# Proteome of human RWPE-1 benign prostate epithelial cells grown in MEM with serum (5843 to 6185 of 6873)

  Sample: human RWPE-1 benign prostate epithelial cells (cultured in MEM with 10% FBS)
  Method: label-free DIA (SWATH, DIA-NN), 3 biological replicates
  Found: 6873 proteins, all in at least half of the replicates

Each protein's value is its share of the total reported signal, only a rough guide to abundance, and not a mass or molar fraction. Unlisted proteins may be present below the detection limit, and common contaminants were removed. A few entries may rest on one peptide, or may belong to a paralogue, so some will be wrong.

rank,gene,accession,protein name,share (ppm),found in
5843,ZCRB1,Q8TBF4,Zinc finger CCHC-type and RNA-binding motif-containing protein 1,9,3/3
5844,CHDH,Q8NE62,"Choline dehydrogenase, mitochondrial",9,3/3
5845,TMEM222,Q9H0R3,Transmembrane protein 222,9,3/3
5846,DHRS11,Q6UWP2,Dehydrogenase/reductase SDR family member 11,9,3/3
5847,AGO1,Q9UL18,Protein argonaute-1,9,3/3
5848,HAUS8,Q9BT25,HAUS augmin-like complex subunit 8,9,3/3
5849,D2HGDH,Q8N465,"D-2-hydroxyglutarate dehydrogenase, mitochondrial",9,3/3
5850,KBTBD2,Q8IY47,Kelch repeat and BTB domain-containing protein 2,9,3/3
5851,RANBP10,Q6VN20,Ran-binding protein 10,9,3/3
5852,MAD2L1BP,Q15013,MAD2L1-binding protein,9,3/3
5853,DPH6,Q7L8W6,Diphthine--ammonia ligase,9,3/3
5854,TIMELESS,Q9UNS1,Protein timeless homolog,9,3/3
5855,FHL1,Q13642,Four and a half LIM domains protein 1,9,3/3
5856,OXNAD1,Q96HP4,Oxidoreductase NAD-binding domain-containing protein 1,8.9,3/3
5857,SNUPN,O95149,Snurportin-1,8.9,3/3
5858,HOMER1,Q86YM7,Homer protein homolog 1,8.9,3/3
5859,CEP131,Q9UPN4,Centrosomal protein of 131 kDa,8.9,3/3
5860,CPEB4,Q17RY0,Cytoplasmic polyadenylation element-binding protein 4,8.9,3/3
5861,ITFG1,Q8TB96,T-cell immunomodulatory protein,8.9,3/3
5862,FNDC3A,Q9Y2H6,Fibronectin type-III domain-containing protein 3A,8.9,3/3
5863,AHDC1,Q5TGY3,Transcription factor Gibbin,8.9,3/3
5864,SETDB1,Q15047,Histone-lysine N-methyltransferase SETDB1,8.9,3/3
5865,C19orf47,Q8N9M1,Uncharacterized protein C19orf47,8.9,3/3
5866,FAM83A,Q86UY5,Protein FAM83A,8.9,3/3
5867,TMEM131,Q92545,Transmembrane protein 131,8.9,3/3
5868,BPHL,Q86WA6,Serine hydrolase BPHL,8.9,3/3
5869,KBTBD4,Q9NVX7,Kelch repeat and BTB domain-containing protein 4,8.9,3/3
5870,PRXL2C,Q7RTV5,Peroxiredoxin-like 2C,8.9,3/3
5871,LRRC1,Q9BTT6,Leucine-rich repeat-containing protein 1,8.9,3/3
5872,TANC2,Q9HCD6,Protein TANC2,8.9,3/3
5873,PEX6,Q13608,Peroxisomal ATPase PEX6,8.9,3/3
5874,RIMOC1,A6NDU8,RAB7A-interacting MON1-CCZ1 complex subunit 1,8.9,3/3
5875,PPP1R9B,Q96SB3,Neurabin-2,8.9,3/3
5876,FAM8A1,Q9UBU6,Protein FAM8A1,8.9,3/3
5877,CRTC2,Q53ET0,CREB-regulated transcription coactivator 2,8.9,3/3
5878,NKAP,Q8N5F7,NF-kappa-B-activating protein,8.8,3/3
5879,CTIF,O43310,CBP80/20-dependent translation initiation factor,8.8,3/3
5880,USP33,Q8TEY7,Ubiquitin carboxyl-terminal hydrolase 33,8.8,3/3
5881,RAB11FIP5,Q9BXF6,Rab11 family-interacting protein 5,8.8,3/3
5882,COA1,Q9GZY4,Cytochrome c oxidase assembly factor 1 homolog,8.8,3/3
5883,ATR,Q13535,Serine/threonine-protein kinase ATR,8.8,3/3
5884,DIP2A,Q14689,Disco-interacting protein 2 homolog A,8.8,3/3
5885,GPATCH1,Q9BRR8,G patch domain-containing protein 1,8.8,3/3
5886,IFT70A,Q86WT1,Intraflagellar transport protein 70A,8.8,3/3
5887,KDM8,Q8N371,Bifunctional peptidase and arginyl-hydroxylase JMJD5,8.8,3/3
5888,CCNB2,O95067,G2/mitotic-specific cyclin-B2,8.8,3/3
5889,POLR3G,O15318,DNA-directed RNA polymerase III subunit RPC7,8.8,3/3
5890,WAC,Q9BTA9,WW domain-containing adapter protein with coiled-coil,8.8,3/3
5891,CRYBG3,Q68DQ2,Very large A-kinase anchor protein,8.8,3/3
5892,NDUFV3,P56181,"NADH dehydrogenase [ubiquinone] flavoprotein 3, mitochondrial",8.8,3/3
5893,EFNB1,P98172,Ephrin-B1,8.8,3/3
5894,PGS1,Q32NB8,"CDP-diacylglycerol--glycerol-3-phosphate 3-phosphatidyltransferase, mitochondrial",8.8,3/3
5895,TIMM8A,O60220,Mitochondrial import inner membrane translocase subunit Tim8 A,8.8,3/3
5896,NRBF2,Q96F24,Nuclear receptor-binding factor 2,8.8,3/3
5897,GMEB1,Q9Y692,Glucocorticoid modulatory element-binding protein 1,8.8,3/3
5898,CDC42BPA,Q5VT25,Serine/threonine-protein kinase MRCK alpha,8.8,3/3
5899,INO80E,Q8NBZ0,INO80 complex subunit E,8.7,3/3
5900,HAUS6,Q7Z4H7,HAUS augmin-like complex subunit 6,8.7,3/3
5901,E2F4,Q16254,Transcription factor E2F4,8.7,3/3
5902,EHBP1L1,Q8N3D4,EH domain-binding protein 1-like protein 1,8.7,3/3
5903,FUT11,Q495W5,GDP-fucose protein O-fucosyltransferase 4,8.7,3/3
5904,NAGA,P17050,Alpha-N-acetylgalactosaminidase,8.7,3/3
5905,MANBA,O00462,Beta-mannosidase,8.7,3/3
5906,GALNS,P34059,N-acetylgalactosamine-6-sulfatase,8.7,3/3
5907,PPIP5K1,Q6PFW1,Inositol hexakisphosphate and diphosphoinositol-pentakisphosphate kinase 1,8.7,3/3
5908,DPP8,Q6V1X1,Dipeptidyl peptidase 8,8.7,3/3
5909,MOCS2,O96007,Molybdopterin synthase catalytic subunit,8.7,3/3
5910,UBL7,Q96S82,Ubiquitin-like protein 7,8.7,3/3
5911,RSRC1,Q96IZ7,Serine/Arginine-related protein 53,8.6,3/3
5912,CRAT,P43155,Carnitine O-acetyltransferase,8.6,3/3
5913,PPP4R3B,Q5MIZ7,Serine/threonine-protein phosphatase 4 regulatory subunit 3B,8.6,3/3
5914,CYB561D2,O14569,Transmembrane reductase CYB561D2,8.6,3/3
5915,ACTR8,Q9H981,Actin-related protein 8,8.6,3/3
5916,ITGA5,P08648,Integrin alpha-5,8.6,3/3
5917,PIK3CB,P42338,"Phosphatidylinositol 4,5-bisphosphate 3-kinase catalytic subunit beta isoform",8.6,3/3
5918,HERC1,Q15751,Probable E3 ubiquitin-protein ligase HERC1,8.6,3/3
5919,ATF1,P18846,Cyclic AMP-dependent transcription factor ATF-1,8.6,3/3
5920,NUP42,O15504,Nucleoporin NUP42,8.6,3/3
5921,DSC2,Q02487,Desmocollin-2,8.6,3/3
5922,ZFC3H1,O60293,Zinc finger C3H1 domain-containing protein,8.6,3/3
5923,PITPNM1,O00562,Membrane-associated phosphatidylinositol transfer protein 1,8.6,3/3
5924,PLXNB1,O43157,Plexin-B1,8.6,3/3
5925,TUT1,Q9H6E5,Speckle targeted PIP5K1A-regulated poly(A) polymerase,8.6,3/3
5926,KLHL42,Q9P2K6,Kelch-like protein 42,8.6,3/3
5927,NOM1,Q5C9Z4,Nucleolar MIF4G domain-containing protein 1,8.6,3/3
5928,PYGO2,Q9BRQ0,Pygopus homolog 2,8.6,3/3
5929,METTL21A,Q8WXB1,Protein N-lysine methyltransferase METTL21A,8.6,3/3
5930,ZMYM4,Q5VZL5,Zinc finger MYM-type protein 4,8.6,3/3
5931,DENND6A,Q8IWF6,Protein DENND6A,8.5,3/3
5932,KLK10,O43240,Kallikrein-10,8.5,3/3
5933,CHAF1B,Q13112,Chromatin assembly factor 1 subunit B,8.5,3/3
5934,CDC42EP1,Q00587,Cdc42 effector protein 1,8.5,3/3
5935,ERCC1,P07992,DNA excision repair protein ERCC-1,8.5,3/3
5936,SLC25A28,Q96A46,Mitoferrin-2,8.5,3/3
5937,VPS35L,Q7Z3J2,VPS35 endosomal protein-sorting factor-like,8.5,3/3
5938,ZDHHC17,Q8IUH5,Palmitoyltransferase ZDHHC17,8.5,3/3
5939,NTAN1,Q96AB6,Protein N-terminal asparagine amidohydrolase,8.5,3/3
5940,ASAH2B/ASAH2,P0C7U1,Putative inactive neutral ceramidase B,8.5,3/3
5941,CMIP,Q8IY22,C-Maf-inducing protein,8.5,3/3
5942,MALT1,Q9UDY8,Mucosa-associated lymphoid tissue lymphoma translocation protein 1,8.4,3/3
5943,RAI14,Q9P0K7,Ankycorbin,8.4,3/3
5944,TGFBR2,P37173,TGF-beta receptor type-2,8.4,3/3
5945,BLOC1S1,P78537,Biogenesis of lysosome-related organelles complex 1 subunit 1,8.4,3/3
5946,CMC2,Q9NRP2,COX assembly mitochondrial protein 2 homolog,8.4,3/3
5947,TMEM259,Q4ZIN3,Membralin,8.4,3/3
5948,GMPR,P36959,GMP reductase 1,8.4,3/3
5949,TOP3B,O95985,DNA topoisomerase 3-beta-1,8.4,3/3
5950,MATN2,O00339,Matrilin-2,8.4,3/3
5951,DSG3,P32926,Desmoglein-3,8.4,3/3
5952,PGM2L1,Q6PCE3,"Glucose 1,6-bisphosphate synthase",8.4,3/3
5953,DIAPH3,Q9NSV4,Protein diaphanous homolog 3,8.4,3/3
5954,LATS1,O95835,Serine/threonine-protein kinase LATS1,8.4,3/3
5955,DYNC2H1,Q8NCM8,Cytoplasmic dynein 2 heavy chain 1,8.4,3/3
5956,ECT2,Q9H8V3,Protein ECT2,8.4,3/3
5957,RAF1,P04049,RAF proto-oncogene serine/threonine-protein kinase,8.4,3/3
5958,SP110,Q9HB58,Sp110 nuclear body protein,8.4,3/3
5959,IRF9,Q00978,Interferon regulatory factor 9,8.3,3/3
5960,RELL1,Q8IUW5,RELT-like protein 1,8.3,3/3
5961,SENP1,Q9P0U3,Sentrin-specific protease 1,8.3,3/3
5962,TDP1,Q9NUW8,Tyrosyl-DNA phosphodiesterase 1,8.3,3/3
5963,MREG,Q8N565,Melanoregulin,8.3,3/3
5964,KDELR1,P24390,ER lumen protein-retaining receptor 1,8.3,3/3
5965,BTG1,P62324,Protein BTG1,8.3,3/3
5966,PIGW,Q7Z7B1,Glucosaminyl-phosphatidylinositol-acyltransferase PIGW,8.3,3/3
5967,TRABD,Q9H4I3,TraB domain-containing protein,8.3,3/3
5968,PALMD,Q9NP74,Palmdelphin,8.3,2/3
5969,CEP44,Q9C0F1,Centrosomal protein of 44 kDa,8.3,3/3
5970,TJP3,O95049,Tight junction protein ZO-3,8.3,3/3
5971,CCM2,Q9BSQ5,Cerebral cavernous malformations 2 protein,8.3,3/3
5972,CNOT4,O95628,CCR4-NOT transcription complex subunit 4,8.3,3/3
5973,INO80,Q9ULG1,Chromatin-remodeling ATPase INO80,8.3,3/3
5974,SLC20A2,Q08357,Sodium-dependent phosphate transporter 2,8.3,3/3
5975,VPS13D,Q5THJ4,Intermembrane lipid transfer protein VPS13D,8.3,3/3
5976,OASL,Q15646,2'-5'-oligoadenylate synthase-like protein,8.3,3/3
5977,MKNK1,Q9BUB5,MAP kinase-interacting serine/threonine-protein kinase 1,8.2,3/3
5978,CIP2A,Q8TCG1,Protein CIP2A,8.2,3/3
5979,ERLEC1,Q96DZ1,Endoplasmic reticulum lectin 1,8.2,3/3
5980,KIF23,Q02241,Kinesin-like protein KIF23,8.2,3/3
5981,PIP4K2B,P78356,Phosphatidylinositol 5-phosphate 4-kinase type-2 beta,8.2,3/3
5982,GINS2,Q9Y248,DNA replication complex GINS protein PSF2,8.2,3/3
5983,PDZD8,Q8NEN9,PDZ domain-containing protein 8,8.2,3/3
5984,TMEM208,Q9BTX3,Transmembrane protein 208,8.2,3/3
5985,CNNM4,Q6P4Q7,Metal transporter CNNM4,8.2,3/3
5986,HLA-F,P30511,"HLA class I histocompatibility antigen, alpha chain F",8.2,3/3
5987,DOLK,Q9UPQ8,Dolichol kinase,8.2,3/3
5988,ZNF512B,Q96KM6,Zinc finger protein 512B,8.2,3/3
5989,CPNE7,Q9UBL6,Copine-7,8.2,2/3
5990,LDLRAP1,Q5SW96,Low density lipoprotein receptor adapter protein 1,8.2,3/3
5991,IFFO2,Q5TF58,Intermediate filament family orphan 2,8.2,3/3
5992,SAV1,Q9H4B6,Protein salvador homolog 1,8.2,3/3
5993,ATP5PF,P18859,"ATP synthase peripheral stalk subunit F6, mitochondrial",8.2,3/3
5994,RAVER2,Q9HCJ3,Ribonucleoprotein PTB-binding 2,8.1,3/3
5995,PLAU,P00749,Urokinase-type plasminogen activator,8.1,3/3
5996,IFT74,Q96LB3,Intraflagellar transport protein 74 homolog,8.1,3/3
5997,SIVA1,O15304,Apoptosis regulatory protein Siva,8.1,3/3
5998,RNASEL,Q05823,2-5A-dependent ribonuclease,8.1,3/3
5999,SYNJ2,O15056,Synaptojanin-2,8.1,3/3
6000,MTG2,Q9H4K7,Mitochondrial ribosome-associated GTPase 2,8.1,3/3
6001,ORC1,Q13415,Origin recognition complex subunit 1,8.1,3/3
6002,NAV2,Q8IVL1,Neuron navigator 2,8.1,2/3
6003,AP5Z1,O43299,AP-5 complex subunit zeta-1,8.1,3/3
6004,SLCO4A1,Q96BD0,Solute carrier organic anion transporter family member 4A1,8.1,3/3
6005,FANCD2,Q9BXW9,Fanconi anemia group D2 protein,8.1,3/3
6006,CCDC85C,A6NKD9,Coiled-coil domain-containing protein 85C,8.1,3/3
6007,PHKA2,P46019,"Phosphorylase b kinase regulatory subunit alpha, liver isoform",8.1,3/3
6008,JMJD1C,Q15652,Probable JmjC domain-containing histone demethylation protein 2C,8.1,3/3
6009,CDK19,Q9BWU1,Cyclin-dependent kinase 19,8.1,3/3
6010,AVL9,Q8NBF6,Late secretory pathway protein AVL9 homolog,8.1,3/3
6011,MLPH,Q9BV36,Melanophilin,8.1,3/3
6012,NSMAF,Q92636,Protein FAN,8,3/3
6013,AHCYL2,Q96HN2,Adenosylhomocysteinase 3,8,2/3
6014,PIAS2,O75928,E3 SUMO-protein ligase PIAS2,8,3/3
6015,NAF1,Q96HR8,H/ACA ribonucleoprotein complex non-core subunit NAF1,8,3/3
6016,ARHGEF37,A1IGU5,Rho guanine nucleotide exchange factor 37,8,3/3
6017,TAMM41,Q96BW9,"Phosphatidate cytidylyltransferase, mitochondrial",8,2/3
6018,CRIM1,Q9NZV1,Cysteine-rich motor neuron 1 protein,8,3/3
6019,EFS,O43281,Embryonal Fyn-associated substrate,8,3/3
6020,CHKA,P35790,Choline kinase alpha,8,3/3
6021,ZMYND11,Q15326,Zinc finger MYND domain-containing protein 11,8,3/3
6022,ANKRD22,Q5VYY1,Ankyrin repeat domain-containing protein 22,8,3/3
6023,C3,P01024,Complement C3,8,3/3
6024,CCDC92,Q53HC0,Coiled-coil domain-containing protein 92,8,2/3
6025,AHR,P35869,Aryl hydrocarbon receptor,8,3/3
6026,COMMD5,Q9GZQ3,COMM domain-containing protein 5,8,3/3
6027,PHC2,Q8IXK0,Polyhomeotic-like protein 2,7.9,3/3
6028,DEF6,Q9H4E7,Differentially expressed in FDCP 6 homolog,7.9,3/3
6029,ARID4B,Q4LE39,AT-rich interactive domain-containing protein 4B,7.9,3/3
6030,C9orf72,Q96LT7,Guanine nucleotide exchange factor C9orf72,7.9,3/3
6031,ICOSLG,O75144,ICOS ligand,7.9,3/3
6032,IVNS1ABP,Q9Y6Y0,Influenza virus NS1A-binding protein,7.9,3/3
6033,UIMC1,Q96RL1,BRCA1-A complex subunit RAP80,7.9,3/3
6034,TRMT2A,Q8IZ69,tRNA (uracil-5-)-methyltransferase homolog A,7.9,3/3
6035,PBLD,P30039,Phenazine biosynthesis-like domain-containing protein,7.9,3/3
6036,SLC35A3,Q9Y2D2,UDP-N-acetylglucosamine transporter,7.9,2/3
6037,METTL15,A6NJ78,12S rRNA N(4)-cytidine methyltransferase METTL15,7.9,3/3
6038,SHARPIN,Q9H0F6,Sharpin,7.9,3/3
6039,KLF16,Q9BXK1,Krueppel-like factor 16,7.9,3/3
6040,C11orf52,Q96A22,Uncharacterized protein C11orf52,7.9,3/3
6041,AXL,P30530,Tyrosine-protein kinase receptor UFO,7.9,3/3
6042,NDST1,P52848,Bifunctional heparan sulfate N-deacetylase/N-sulfotransferase 1,7.9,3/3
6043,ABCC5,O15440,ATP-binding cassette sub-family C member 5,7.9,3/3
6044,FAIM,Q9NVQ4,Fas apoptotic inhibitory molecule 1,7.9,3/3
6045,ZDHHC21,Q8IVQ6,Palmitoyltransferase ZDHHC21,7.9,3/3
6046,PPM1F,P49593,Protein phosphatase 1F,7.9,3/3
6047,UBE2J2,Q8N2K1,Ubiquitin-conjugating enzyme E2 J2,7.9,3/3
6048,ESRRB/ESRRA,O95718,Steroid hormone receptor ERR2,7.8,3/3
6049,FAM3A,P98173,Protein FAM3A,7.8,3/3
6050,SNAP47,Q5SQN1,Synaptosomal-associated protein 47,7.8,3/3
6051,ZFAND6,Q6FIF0,AN1-type zinc finger protein 6,7.8,3/3
6052,STAU2,Q9NUL3,Double-stranded RNA-binding protein Staufen homolog 2,7.8,3/3
6053,COBL,O75128,Protein cordon-bleu,7.8,3/3
6054,SCYL3,Q8IZE3,Protein-associating with the carboxyl-terminal domain of ezrin,7.8,3/3
6055,PCNT,O95613,Pericentrin,7.8,3/3
6056,FGF2,P09038,Fibroblast growth factor 2,7.8,3/3
6057,CTBS,Q01459,Di-N-acetylchitobiase,7.8,2/3
6058,RAD17,O75943,Cell cycle checkpoint protein RAD17,7.8,3/3
6059,TMUB1,Q9BVT8,Transmembrane and ubiquitin-like domain-containing protein 1,7.8,3/3
6060,NHERF2,Q15599,Na(+)/H(+) exchange regulatory cofactor NHE-RF2,7.8,3/3
6061,CYLD,Q9NQC7,Ubiquitin carboxyl-terminal hydrolase CYLD,7.7,3/3
6062,PLPP1,O14494,Phospholipid phosphatase 1,7.7,3/3
6063,TMOD2,Q9NZR1,Tropomodulin-2,7.7,3/3
6064,PGAP4,Q9BRR3,GPI-N-acetylgalactosamine transferase PGAP4,7.7,3/3
6065,CUL7,Q14999,Cullin-7,7.7,3/3
6066,TRIM27,P14373,Zinc finger protein RFP,7.7,3/3
6067,SELENOS,Q9BQE4,Selenoprotein S,7.7,3/3
6068,CDR2L,Q86X02,Cerebellar degeneration-related protein 2-like,7.7,3/3
6069,ANKRD52,Q8NB46,Serine/threonine-protein phosphatase 6 regulatory ankyrin repeat subunit C,7.7,3/3
6070,RAB17,Q9H0T7,Ras-related protein Rab-17,7.7,3/3
6071,IRF2,P14316,Interferon regulatory factor 2,7.7,3/3
6072,RP9,Q8TA86,Retinitis pigmentosa 9 protein,7.7,3/3
6073,UBTD2,Q8WUN7,Ubiquitin domain-containing protein 2,7.7,3/3
6074,C2orf76,Q3KRA6,UPF0538 protein C2orf76,7.7,3/3
6075,ATG13,O75143,Autophagy-related protein 13,7.7,3/3
6076,XPR1,Q9UBH6,Solute carrier family 53 member 1,7.7,3/3
6077,CLIP4,Q8N3C7,CAP-Gly domain-containing linker protein 4,7.7,3/3
6078,EXOG,Q9Y2C4,"Nuclease EXOG, mitochondrial",7.7,3/3
6079,TAF12,Q16514,Transcription initiation factor TFIID subunit 12,7.7,3/3
6080,SLC39A1,Q9NY26,Zinc transporter ZIP1,7.7,3/3
6081,MED4,Q9NPJ6,Mediator of RNA polymerase II transcription subunit 4,7.7,3/3
6082,SNX21,Q969T3,Sorting nexin-21,7.7,3/3
6083,RALGPS2,Q86X27,Ras-specific guanine nucleotide-releasing factor RalGPS2,7.7,3/3
6084,CLYBL,Q8N0X4,"Citramalyl-CoA lyase, mitochondrial",7.7,3/3
6085,MAN2B2,Q9Y2E5,Epididymis-specific alpha-mannosidase,7.7,2/3
6086,TSPAN9,O75954,Tetraspanin-9,7.6,3/3
6087,MTCL2,O94964,Microtubule cross-linking factor 2,7.6,3/3
6088,EMSY,Q7Z589,BRCA2-interacting transcriptional repressor EMSY,7.6,3/3
6089,MFSD1,Q9H3U5,Lysosomal dipeptide transporter MFSD1,7.6,3/3
6090,TRIM65,Q6PJ69,E3 ubiquitin-protein ligase TRIM65,7.6,3/3
6091,ETNK1,Q9HBU6,Ethanolamine kinase 1,7.6,3/3
6092,TNRC6A,Q8NDV7,Trinucleotide repeat-containing gene 6A protein,7.6,3/3
6093,KDM4B,O94953,Lysine-specific demethylase 4B,7.6,3/3
6094,SKP2,Q13309,S-phase kinase-associated protein 2,7.6,3/3
6095,SNX24,Q9Y343,Sorting nexin-24,7.6,3/3
6096,POLB,P06746,DNA polymerase beta,7.6,3/3
6097,NDUFAF5,Q5TEU4,"Arginine-hydroxylase NDUFAF5, mitochondrial",7.6,2/3
6098,MAP4K3,Q8IVH8,Mitogen-activated protein kinase kinase kinase kinase 3,7.6,3/3
6099,ANKRD27,Q96NW4,Ankyrin repeat domain-containing protein 27,7.6,3/3
6100,UNC13B,O14795,Protein unc-13 homolog B,7.6,3/3
6101,RSF1,Q96T23,Remodeling and spacing factor 1,7.5,3/3
6102,TRPM4,Q8TD43,Transient receptor potential cation channel subfamily M member 4,7.5,3/3
6103,SMC5,Q8IY18,Structural maintenance of chromosomes protein 5,7.5,3/3
6104,HMMR,O75330,Hyaluronan mediated motility receptor,7.5,3/3
6105,SGSH,P51688,N-sulphoglucosamine sulphohydrolase,7.5,3/3
6106,NRP1,O14786,Neuropilin-1,7.5,3/3
6107,ADH1C,P00326,Alcohol dehydrogenase 1C,7.5,2/3
6108,TMPPE,Q6ZT21,Transmembrane protein with metallophosphoesterase domain,7.5,3/3
6109,MTFR1L,Q9H019,Mitochondrial fission regulator 1-like,7.5,3/3
6110,XYLB,O75191,Xylulose kinase,7.5,2/3
6111,OMA1,Q96E52,"Metalloendopeptidase OMA1, mitochondrial",7.5,3/3
6112,MFSD3,Q96ES6,Major facilitator superfamily domain-containing protein 3,7.5,3/3
6113,TYW1,Q9NV66,S-adenosyl-L-methionine-dependent tRNA 4-demethylwyosine synthase TYW1,7.5,3/3
6114,IQGAP3,Q86VI3,Ras GTPase-activating-like protein IQGAP3,7.5,3/3
6115,MICAL1,Q8TDZ2,[F-actin]-monooxygenase MICAL1,7.5,3/3
6116,KCTD21,Q4G0X4,BTB/POZ domain-containing protein KCTD21,7.5,2/3
6117,ZNF24,P17028,Zinc finger protein 24,7.5,3/3
6118,HAUS2,Q9NVX0,HAUS augmin-like complex subunit 2,7.5,3/3
6119,MRS2,Q9HD23,"Magnesium transporter MRS2 homolog, mitochondrial",7.5,3/3
6120,SH3D19,Q5HYK7,SH3 domain-containing protein 19,7.5,3/3
6121,DMD,P11532,Dystrophin,7.5,3/3
6122,CMTM6,Q9NX76,CKLF-like MARVEL transmembrane domain-containing protein 6,7.4,3/3
6123,FCF1,Q9Y324,rRNA-processing protein FCF1 homolog,7.4,3/3
6124,MARF1,Q9Y4F3,Meiosis regulator and mRNA stability factor 1,7.4,3/3
6125,MON1A,Q86VX9,Vacuolar fusion protein MON1 homolog A,7.4,2/3
6126,TRMU,O75648,Mitochondrial tRNA-specific 2-thiouridylase 1,7.4,3/3
6127,CENPH,Q9H3R5,Centromere protein H,7.4,3/3
6128,ENPP4,Q9Y6X5,Bis(5'-adenosyl)-triphosphatase ENPP4,7.4,3/3
6129,TDRD3,Q9H7E2,Tudor domain-containing protein 3,7.4,3/3
6130,MMS22L,Q6ZRQ5,Protein MMS22-like,7.4,3/3
6131,APOBEC3F,Q8IUX4,DNA dC->dU-editing enzyme APOBEC-3F,7.4,2/3
6132,CAMSAP1,Q5T5Y3,Calmodulin-regulated spectrin-associated protein 1,7.4,3/3
6133,CCDC91,Q7Z6B0,Coiled-coil domain-containing protein 91,7.4,3/3
6134,ALKBH7,Q9BT30,"Alpha-ketoglutarate-dependent dioxygenase alkB homolog 7, mitochondrial",7.4,3/3
6135,CHCHD10,Q8WYQ3,"Coiled-coil-helix-coiled-coil-helix domain-containing protein 10, mitochondrial",7.4,2/3
6136,AGAP3,Q96P47,"Arf-GAP with GTPase, ANK repeat and PH domain-containing protein 3",7.4,3/3
6137,ZNF384,Q8TF68,Zinc finger protein 384,7.3,3/3
6138,MAP4K4,O95819,Mitogen-activated protein kinase kinase kinase kinase 4,7.3,3/3
6139,MEIS3P1/MEIS1/MEIS2/…,A6NDR6,Putative homeobox protein Meis3-like 1,7.3,3/3
6140,ZNF511,Q8NB15,Zinc finger protein 511,7.3,3/3
6141,GPAT4,Q86UL3,Glycerol-3-phosphate acyltransferase 4,7.3,3/3
6142,ETV3,P41162,ETS translocation variant 3,7.3,3/3
6143,TMEM62,Q0P6H9,Transmembrane protein 62,7.3,3/3
6144,KLHL11,Q9NVR0,Kelch-like protein 11,7.3,3/3
6145,LIPK,Q5VXJ0,Lipase member K,7.3,3/3
6146,PINX1,Q96BK5,PIN2/TERF1-interacting telomerase inhibitor 1,7.3,3/3
6147,TSC22D1,Q15714,TSC22 domain family protein 1,7.3,3/3
6148,AGFG2,O95081,Arf-GAP domain and FG repeat-containing protein 2,7.3,3/3
6149,NABP1,Q96AH0,SOSS complex subunit B2,7.3,3/3
6150,PIP4K2A,P48426,Phosphatidylinositol 5-phosphate 4-kinase type-2 alpha,7.3,3/3
6151,HERC6,Q8IVU3,Probable E3 ubiquitin-protein ligase HERC6,7.3,3/3
6152,MCFD2,Q8NI22,Multiple coagulation factor deficiency protein 2,7.3,2/3
6153,ABCC4,O15439,ATP-binding cassette sub-family C member 4,7.3,3/3
6154,FMNL2,Q96PY5,Formin-like protein 2,7.3,3/3
6155,ADGRE5,P48960,Adhesion G protein-coupled receptor E5,7.3,3/3
6156,KIDINS220,Q9ULH0,Kinase D-interacting substrate of 220 kDa,7.3,3/3
6157,MCOLN1,Q9GZU1,Mucolipin-1,7.3,3/3
6158,ST3GAL1,Q11201,"CMP-N-acetylneuraminate-beta-galactosamide-alpha-2,3-sialyltransferase 1",7.3,3/3
6159,MAP7D3,Q8IWC1,MAP7 domain-containing protein 3,7.3,3/3
6160,CRCP,O75575,DNA-directed RNA polymerase III subunit RPC9,7.2,3/3
6161,TRAPPC14,Q8WVR3,Trafficking protein particle complex subunit 14,7.2,3/3
6162,TRPS1,Q9UHF7,Zinc finger transcription factor Trps1,7.2,3/3
6163,CEP55,Q53EZ4,Centrosomal protein of 55 kDa,7.2,3/3
6164,POT1,Q9NUX5,Protection of telomeres protein 1,7.2,3/3
6165,DOP1B,Q9Y3R5,Protein DOP1B,7.2,3/3
6166,AP5S1,Q9NUS5,AP-5 complex subunit sigma-1,7.2,3/3
6167,MIGA2,Q7L4E1,Mitoguardin 2,7.2,3/3
6168,EMC9,Q9Y3B6,ER membrane protein complex subunit 9,7.2,3/3
6169,TMEM126B,Q8IUX1,"Complex I assembly factor TMEM126B, mitochondrial",7.2,3/3
6170,CDAN1,Q8IWY9,Codanin-1,7.2,3/3
6171,NCAPH2,Q6IBW4,Condensin-2 complex subunit H2,7.2,3/3
6172,RTL8A,Q9BWD3,Retrotransposon Gag-like protein 8A,7.2,3/3
6173,APAF1,O14727,Apoptotic protease-activating factor 1,7.2,3/3
6174,CHTF18,Q8WVB6,Chromosome transmission fidelity protein 18 homolog,7.2,3/3
6175,ZBTB4,Q9P1Z0,Zinc finger and BTB domain-containing protein 4,7.2,3/3
6176,FLCN,Q8NFG4,Folliculin,7.2,3/3
6177,LENG1,Q96BZ8,Leukocyte receptor cluster member 1,7.2,3/3
6178,MICAL3,Q7RTP6,[F-actin]-monooxygenase MICAL3,7.1,3/3
6179,NCR3LG1,Q68D85,Natural cytotoxicity triggering receptor 3 ligand 1,7.1,3/3
6180,DGAT1,O75907,Diacylglycerol O-acyltransferase 1,7.1,3/3
6181,SOWAHC,Q53LP3,Ankyrin repeat domain-containing protein SOWAHC,7.1,3/3
6182,MGRN1,O60291,E3 ubiquitin-protein ligase MGRN1,7.1,3/3
6183,CASP2,P42575,Caspase-2,7.1,3/3
6184,ZNHIT6,Q9NWK9,Box C/D snoRNA protein 1,7.1,3/3
6185,ANAPC16,Q96DE5,Anaphase-promoting complex subunit 16,7.1,3/3